N-Carbamylglutamic acid

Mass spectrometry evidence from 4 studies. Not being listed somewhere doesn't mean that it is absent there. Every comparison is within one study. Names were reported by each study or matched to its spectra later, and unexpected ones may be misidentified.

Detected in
lung (Mus musculus)	1 study
macrophages (Mus musculus)	1 study
kidney (Mus musculus)	1 study
liver (Rattus norvegicus)	1 study